Title: Fjoh_4559 SusC-like TonB-dependent receptor, Flavobacterium johnsoniae

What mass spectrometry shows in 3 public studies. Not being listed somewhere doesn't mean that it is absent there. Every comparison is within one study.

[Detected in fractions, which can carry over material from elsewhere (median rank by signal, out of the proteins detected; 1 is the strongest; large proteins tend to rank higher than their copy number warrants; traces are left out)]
cultured cells, outer membrane | #21 of 1800 (1 study)
cultured cells, membranes | #200 of 1700 (2 studies, 42 to 350)
cultured cells, culture medium | #200 of 1200 (1 study)
cultured cells, soluble fraction | #290 of 2400 (1 study)

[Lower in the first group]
BamA depletion (aTC removed 6 h) vs BamA induced (with aTC), in membranes of Flavobacterium johnsoniae UW101 bamA depletion strain grown in CYE medium: 2.3× (n=3)